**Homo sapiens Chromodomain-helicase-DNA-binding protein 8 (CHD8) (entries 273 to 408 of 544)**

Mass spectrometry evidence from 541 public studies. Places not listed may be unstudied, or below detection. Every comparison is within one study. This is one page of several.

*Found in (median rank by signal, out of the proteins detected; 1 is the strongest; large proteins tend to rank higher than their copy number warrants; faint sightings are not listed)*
medulloblastoma tumor  no. 4200 of 8300 (1 study)
glioblastoma cells  no. 4300 of 8700 (2 studies, 3000 to 5700)
A375R cells  no. 3500 of 5600 (1 study)
PSN1 cells  no. 4400 of 8900 (1 study)
transplanted colon organoids  no. 3200 of 4700 (1 study)
Burkitt lymphoma tumor  no. 3300 of 4900 (1 study)
dermal fibroblasts  no. 3700 of 6100 (2 studies, 3400 to 4000)
NT2-D1 cells  no. 3300 of 4800 (1 study)
HUVEC  no. 4500 of 8900 (2 studies, 3700 to 5300)
H441 cells  no. 4200 of 7700 (2 studies, 4000 to 4400)
HFFF-TERT fibroblasts (Homo sapiens with human cytomegalovirus)  no. 3700 of 5800 (1 study)
SK-MEL-2 cells  no. 3900 of 6600 (1 study)
naive T cells  no. 3600 of 5400 (1 study)
melanoma cells  no. 4200 of 7400 (1 study)
peripheral blood leukemia cells  no. 3700 of 5600 (2 studies, 3500 to 3800)
umbilical vein endothelial cells  no. 3900 of 6500 (1 study)
CD4+ T cells  no. 4300 of 7700 (2 studies, 4000 to 4600)
liver sinusoidal endothelial cells  no. 4100 of 6800 (1 study)
PEO1 cells  no. 3900 of 6300 (1 study)
BLM cells  no. 4400 of 7700 (1 study)
DU145 cells  no. 3900 of 6200 (2 studies, 3400 to 4400)
iPSC-derived myoblasts  no. 3800 of 5700 (1 study)
cancer-associated fibroblasts  no. 4100 of 6700 (2 studies, 4000 to 4100)
LPS141 cells  no. 4100 of 6600 (1 study)
pancreatic cancer cells  no. 4200 of 7000 (2 studies, 4000 to 4300)
U-87 MG cells  no. 4400 of 7900 (2 studies, 4300 to 4600)
LP-1 cells  no. 4500 of 8100 (1 study)
EBC-1 cells  no. 4200 of 7100 (1 study)
IGROV1 cells  no. 3600 of 5200 (1 study)
germinal vesicle oocytes  no. 3900 of 6000 (1 study)
MEG-01 cells  no. 4300 of 7400 (1 study)
PANC-1 cells  no. 4300 of 7200 (4 studies, 2900 to 4800)
lung  no. 5000 of 9800 (2 studies, 4200 to 5800)
brain organoids (Homo sapiens with Oropouche virus)  no. 3700 of 5200 (1 study)
LS174T cells  no. 3900 of 6000 (1 study)
dermal microvascular endothelial cells  no. 4200 of 6700 (2 studies, 3900 to 4500)
SKM-1 cells  no. 4000 of 6000 (1 study)
colon organoids  no. 4400 of 7500 (1 study)
blastocyst  no. 3900 of 5800 (1 study)
cerebral organoids  no. 4500 of 7500 (3 studies, 3400 to 4800)
midbrain organoids  no. 4100 of 6300 (1 study)
cardiac organoids  no. 4200 of 6600 (1 study)
testis  no. 4000 of 5700 (1 study)
BJ-5ta cells  no. 4300 of 6400 (1 study)
OV231 cells  no. 4600 of 7200 (1 study)
articular chondrocytes  no. 4600 of 7200 (1 study)
metastatic pancreatic ductal adenocarcinoma tumor  no. 4500 of 7000 (1 study)
retinal pigment epithelium  no. 4600 of 7100 (1 study)
iPSC-derived dopaminergic neurons  no. 5100 of 8800 (1 study)
prostate cancer organoids  no. 4600 of 7100 (1 study)
Flp-In 293 cells  no. 4800 of 7700 (1 study)
QBI-293 cells  no. 4600 of 7000 (1 study)
GP2d cells  no. 4500 of 6700 (1 study)
prefrontal cortex  no. 5300 of 8500 (1 study)
brain endothelial cells  no. 5300 of 8500 (1 study)
OPM-2 cells  no. 5200 of 8100 (1 study)
aortic endothelial cells  no. 5500 of 8600 (1 study)
kidney endothelial cells  no. 5600 of 8500 (1 study)
endothelial colony forming cells  no. 5600 of 8300 (1 study)
lung endothelial cells  no. 5700 of 8500 (1 study)

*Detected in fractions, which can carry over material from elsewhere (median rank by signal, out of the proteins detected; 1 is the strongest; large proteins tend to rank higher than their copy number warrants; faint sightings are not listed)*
Huh7 cells, nucleus  no. 370 of 4200 (1 study)
MRC-5 cells, membranes  no. 180 of 870 (1 study)
HEK293 cells, chromatin  no. 750 of 4500 (1 study)
KBM-7 cells, chromatin  no. 880 of 3200 (1 study)
HEK293T cells, REEP5-positive ER membrane vesicles  no. 960 of 3700 (1 study)
fibroblasts, nucleus (Homo sapiens with Murine respirovirus)  no. 1300 of 6600 (1 study)
fibroblasts, nucleus  no. 1300 of 6600 (1 study)
HEK293F cells, nucleus  no. 1400 of 5100 (1 study)
engineered vascular tissue, ECM-enriched extract (guanidine)  no. 1800 of 7800 (1 study)

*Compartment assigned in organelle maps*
nucleus  NCI-H1568 cells, NCI-H1975 cells, NCI-H2009 cells, NCI-H727 cells, U2OS cells, HEK293 cells, SGBS preadipocytes, iNeurons
nucleosol  HCC827 cells, MCF7 cells, NCI-H322 cells

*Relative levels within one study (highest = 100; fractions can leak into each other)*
induced pluripotent stem cells 100, embryoid bodies 87, foreskin fibroblasts 39
induced pluripotent stem cells 100, RKO cells 53, HT-29 cells 47
SET-2 cells 100, THP-1 cells 99, MM6 cells 99, KG-1a cells 94, down to SKM-1 cells 50
HEK293T cells 100, U2OS cells 64, RPE1 cells 56, HCT116 cells 43
HLE cells 100, Hep3B cells 90, Huh7 cells 84, HLF cells 81, down to SNU-387 cells 27
NCI-H2030 cells 100, MCF7 cells 82, Jurkat cells 75, NCI-H1975 cells 73, down to K562 cells 40
SW1990 cells 100, MIA PaCa-2 cells 90, AsPC-1 cells 59, HPAC cells 47, down to PANC-1 cells 41
HLE cells 100, Hep3B cells 91, Huh7 cells 85, HLF cells 81, down to SNU-387 cells 27
fractions of neural stem cells: nucleus 100, whole 49, cytosol 43
fractions of HEK293T cells: REEP5-positive ER membrane vesicles 100, whole 72, microsomes 56
fractions of HEK293T cells: whole 100, microsomes 71, SEC61b-positive ER membrane vesicles 35

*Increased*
TGS1 knockdown vs control shRNA, in human acute myeloid leukaemia cells: 1.7× (n=3)
EBV infection (2 days) vs uninfected, in primary B cells isolated from human peripheral blood and cultured: 1.5× (n=3)
EBV infection (4 days) vs uninfected, in primary B cells isolated from human peripheral blood and cultured: 1.3× (n=3)
SBDS siRNA vs AllStars control siRNA, 2 days, in human foreskin fibroblast line hFF: 1.3× (n=3)
HSV-1 infection 48 h vs 0 h, in human gingival fibroblasts cultured in vitro: 1.6× (n=3)
heat shock vs control, in crude chromatin fraction of human HEK293 cells: 4.4× (n=3)
heat shock followed by recovery vs control, in crude chromatin fraction of human HEK293 cells: 3.4× (n=3)
HCMV infection (72 h) vs mock, in wild-type cells, in human HFF-1 foreskin fibroblasts: 1.5× (n=4)
MG132 (from 2 h after infection) vs no MG132, in vaccinia virus infection at 12 h, in human HFFF-TERT fibroblasts: 1.5× (n=3)
iPSC 201B7 vs parental dermal fibroblasts, in human induced pluripotent stem cells 201B7 vs human dermal fibroblasts HDF1388 in culture: 5.3× (n=3)
chronic BRAF-inhibitor resistant vs parental, both DMSO-treated, in human K029A melanoma cells: 1.3× (n=3)
large cell neuroendocrine carcinoma vs adenocarcinoma, in early-stage non-small cell lung cancer tumours: 1.6× (n=10)

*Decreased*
6 Gy irradiation (48 h) vs untreated, in PBRM1 knockout cells, in human 1BR3-hTERT immortalized fibroblasts: 1.4× (n=2)
PR8 wild-type influenza A virus infection vs mock, in human A549 cells: 2× (n=6)
PR8 virus with NS1 F103/M106 infection vs mock, in human A549 cells: 2.1× (n=6)
RTCB knockout vs non-targeting control, both pre-treated with interferon alpha, in human A549 lung adenocarcinoma cells pre-treated with interferon alpha: quantified only in NTC control (n=4)
SARS-CoV-2 infection (24 h) vs mock, in human A549-ACE2 cells: 7.2× (n=4)
tubercidin vs DMSO, SARS-CoV infected, in human A549-ACE2 cells: 1.5× (n=4)
tubercidin vs DMSO, SARS-CoV-2 infected, in human A549-ACE2 cells: 1.5× (n=4)
osteogenic induction for 14 days vs growth medium (day 0), mock control cells, in human ASC/TERT1 adipose-derived mesenchymal stem cells carrying an empty vector: 2.4× (n=3)
prototypic OROV BeAn infection vs mock, in brain organoids derived from human induced pluripotent stem cells: 2.6× (n=3)
novel reassortant OROV infection vs mock, in brain organoids derived from human induced pluripotent stem cells: 2.2× (n=3)
cortical organoids (IDMA medium) vs undifferentiated iPSCs, in 10-week cortical organoids differentiated from human induced pluripotent stem cells vs human induced pluripotent stem cells (UCLiOO017-A-1 line): 13× (n=3)
cortical organoids (BrainPhys medium) vs undifferentiated iPSCs, in 10-week cortical organoids differentiated from human induced pluripotent stem cells vs human induced pluripotent stem cells (UCLiOO017-A-1 line): 21× (n=3)
menadione vs untreated, in human DU145 prostate cancer cells: 3.9× (n=4)
embryoid body differentiation vs undifferentiated stem cells, in embryoid bodies differentiated from human HS980 embryonic stem cells vs human HS980 embryonic stem cells: 1.3× (n=3)
MRPS27 knockout vs wild type, in human HEK293 cells: 1.6× (n=4)
BI03058451 (1 µM, 24 h) vs DMSO, in human HEK293 cells: 1.4× (n=3)
cycloheximide (100 µg/ml, 24 h) vs DMSO, in human HEK293 cells: 1.4× (n=3)
CC-885 (1 µM, 24 h) vs DMSO, in human HEK293 cells: 1.4× (n=3)
LYSET knockout vs wild type, in lysosomes purified from human HEK293T cells: 2.2× (n=3)
narciclasine (24 h) vs DMSO, in human HMC3 microglial cells: 2.5× (n=3)
Torin2 (24 h) vs DMSO, in human HMC3 microglial cells: 1.9× (n=3)
PHD2 and GSTP1 double knockout vs control, in human HT29 colorectal cancer cells: 1.8× (n=3)
dengue virus 2 infection vs mock, in empty-vector control cells, in human Huh7.5 hepatoma cells transduced with lentivirus: 2.7× (n=5)
replicative senescent vs proliferative, in NP-40-insoluble fraction of human IMR90 lung fibroblasts: 1.7× (n=4)
replicative senescent vs proliferative, both ATP-supplemented, in NP-40-insoluble fraction of human IMR90 lung fibroblasts: 1.7× (n=4)
replicative senescent vs proliferative, in total lysate of human IMR90 lung fibroblasts: 1.5× (n=4)
serum starvation (0.01% FBS, 1 day) vs complete medium, in proliferative early-passage human IMR90 lung fibroblasts: 1.6× (n=3)
induced hepatocytes vs iPSCs, both control, in induced hepatocytes differentiated from human iPSCs in culture vs human induced pluripotent stem cells: 1.7× (n=5)
day 2 vs day 0 of neuronal differentiation, in H9 human embryonic stem cells differentiating into induced neurons by NGN2 induction: 1.5× (n=2)
day 4 vs day 0 of neuronal differentiation, in H9 human embryonic stem cells differentiating into induced neurons by NGN2 induction: 1.5× (n=2)
day 6 vs day 0 of neuronal differentiation, in H9 human embryonic stem cells differentiating into induced neurons by NGN2 induction: 1.5× (n=2)
day 8 vs day 0 of neuronal differentiation, in H9 human embryonic stem cells differentiating into induced neurons by NGN2 induction: 1.7× (n=2); this study has 2 more such comparisons
day 40 neurons vs undifferentiated iPSCs, in human iPSC-derived NGN2-induced glial-free excitatory neurons (igNeurons) differentiated from iPSCs: quantified only in iPSC day 0 (n=3)
day 7 of neuronal induction vs undifferentiated iPSCs, in human iPSC-derived cells carrying doxycycline-inducible NGN2, cultured feeder-free: 1.5× (n=3)
day 60 vs day 5 of maturation, wild type, in human iPSC-derived cardiomyocytes: 6.3× (n=3)
day 60 vs day 5 of maturation, cTnC D65A mutant, in human iPSC-derived cardiomyocytes: 6.1× (n=3)
iPSC-derived endothelial cells (day 21) vs undifferentiated iPSCs, in human iPSC-derived endothelial cells vs human induced pluripotent stem cells: 3.5× (n=3)
day 17 of differentiation vs day 0, in human induced pluripotent stem cells differentiated into keratinocytes in culture: 2.1× (n=5)
day 7 of neuronal differentiation vs undifferentiated iPSCs, in human KOLF2.1J iPSCs differentiated into neurons in culture: 1.7× (n=5)
day 10 of neuronal differentiation vs undifferentiated iPSCs, in human KOLF2.1J iPSCs differentiated into neurons in culture: 1.9× (n=5)
day 14 of neuronal differentiation vs undifferentiated iPSCs, in human KOLF2.1J iPSCs differentiated into neurons in culture: 2.3× (n=5)
day 21 of neuronal differentiation vs undifferentiated iPSCs, in human KOLF2.1J iPSCs differentiated into neurons in culture: 2.5× (n=5)